**diphthine methyl ester synthase (Dph5), Rattus norvegicus**

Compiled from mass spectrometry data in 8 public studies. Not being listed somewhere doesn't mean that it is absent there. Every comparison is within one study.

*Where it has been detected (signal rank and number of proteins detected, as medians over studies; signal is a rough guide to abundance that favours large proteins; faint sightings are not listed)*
• heart primordium; rank 3300 of 7200 (1 study)
• liver; rank 3100 of 5900 (2 studies, 2800 to 3400)
• primitive heart tube; rank 3600 of 7100 (1 study)
• cultured neuronal cells; rank 3400 of 6300 (1 study)
• spinal cord; rank 4600 of 7100 (1 study)
• neurointermediate lobe of pituitary; rank 5100 of 7800 (1 study)
• INS-1E cells; rank 6700 of 10000 (1 study)

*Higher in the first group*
• angiotumoroid (tumor cells plus microvascular fragments) vs microvascular fragment spheroid — angiotumoroids of primary rat breast tumor cells co-cultured with adipose-derived microvascular fragments in low-attachment culture vs spheroids of rat adipose-derived microvascular fragments grown in low-attachment culture — 2.6x (n=4)

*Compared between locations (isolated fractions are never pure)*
• cytoplasm vs total lysate — Rattus norvegicus INS-1E cells — 2x higher (n=3)